# CARD19 (Caspase recruitment domain family member 19) in Sus scrofa

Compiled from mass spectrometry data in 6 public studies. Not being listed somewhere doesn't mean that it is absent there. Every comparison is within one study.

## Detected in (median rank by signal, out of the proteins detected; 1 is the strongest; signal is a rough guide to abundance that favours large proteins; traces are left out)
* anterior pituitary cells  no. 2500 of 6400 (1 study)
* longissimus dorsi muscle  no. 2300 of 5100 (1 study)
* right atrium  no. 3400 of 5200 (1 study)
* right ventricle  no. 3400 of 5000 (1 study)
* left atrium  no. 3500 of 5200 (1 study)
* pancreas  no. 4000 of 6500 (2 studies, 3900 to 4000)
* pancreatic ductal organoids  no. 4800 of 8300 (1 study)

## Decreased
* 6 months vs 0 months old, small-body Lijiang pigs, in longissimus dorsi muscle of small-body Lijiang pigs: 2.2-fold (n=3)